Title: At2g21530 (At2g21530) in Arabidopsis thaliana

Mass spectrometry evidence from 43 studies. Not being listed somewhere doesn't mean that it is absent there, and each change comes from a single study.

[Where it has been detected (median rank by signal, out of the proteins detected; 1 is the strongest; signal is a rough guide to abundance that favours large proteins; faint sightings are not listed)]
- leaf | rank 440 of 2300 (12 studies, middle half 220 to 680)
- seedling | rank 780 of 4500 (14 studies, middle half 500 to 1200)
- leaf epidermis | rank 880 of 3700 (1 study)
- leaf epidermis (Arabidopsis thaliana with Fusarium graminearum) | rank 900 of 3600 (1 study)
- whole plant | rank 1100 of 4600 (5 studies, 210 to 1400)
- rosette | rank 1100 of 3800 (3 studies, 450 to 1300)
- shoot | rank 1200 of 3700 (3 studies, 540 to 3500)
- seedling (Arabidopsis thaliana with Actinacidiphila cocklensis) | rank 1300 of 2400 (1 study)
- seedling (Arabidopsis thaliana with Actinacidiphila bryophytorum) | rank 1300 of 2400 (1 study)
- seed | rank 2700 of 7800 (1 study)
- cultured cells | rank 1800 of 2800 (1 study)

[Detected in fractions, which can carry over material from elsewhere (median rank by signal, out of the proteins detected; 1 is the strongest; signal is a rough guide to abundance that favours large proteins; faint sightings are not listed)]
- leaf, endogenous peptides | rank 7 of 180 (1 study)
- shoot, thylakoids | rank 480 of 2600 (1 study)
- seed, monosomes | rank 890 of 6300 (1 study)

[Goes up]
- top1top2 double knockout vs wild type Col-0 — endogenous peptides extracted from leaves of 6-week-old Arabidopsis thaliana plants — 2.3-fold (n=3)
- 72 h vs 48 h after imbibition — seeds of Arabidopsis thaliana Col-0 — 4.1-fold (n=3)
- 24 h white light vs 0 h (etiolated) — whole seedlings of Arabidopsis thaliana Col-0 grown 3 days in the dark — 1.6-fold (n=3)
- 48 h white light vs 0 h (etiolated) — whole seedlings of Arabidopsis thaliana Col-0 grown 3 days in the dark — 2.4-fold (n=3)
- 72 h white light vs 0 h (etiolated) — whole seedlings of Arabidopsis thaliana Col-0 grown 3 days in the dark — 3.1-fold (n=3)
- 96 h white light vs 0 h (etiolated) — whole seedlings of Arabidopsis thaliana Col-0 grown 3 days in the dark — 3-fold (n=3)
- light-grown vs dark-grown — Arabidopsis thaliana cell suspension cultures — quantified only in light (n=4)

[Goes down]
- 300 mM mannitol vs control, 6 h — roots of Arabidopsis thaliana Col-0 seedlings — quantified only in control 6 h (n=4)
- imbibed (48 h) vs after-ripened seeds, monosomal fraction — seeds of Arabidopsis thaliana accession Cvi-0 — 3-fold (n=3)
- var1-1 mutant vs wild type, under cold stress at 12 °C — whole Arabidopsis thaliana plants — 6.3-fold (n=3)
- nitrogen starvation vs control with nitrogen — Arabidopsis thaliana Col-0 plants — 1.8-fold (n=4)
- nitrogen starvation vs control with nitrogen, in atg5 knockout — Arabidopsis thaliana plants — 2.5-fold (n=4)
- nitrogen starvation vs control with nitrogen, in atg7 knockout — Arabidopsis thaliana plants — 1.7-fold (n=4)
- nitrogen starvation vs control with nitrogen, in atg8 nine-gene mutant — Arabidopsis thaliana plants — 2-fold (n=4)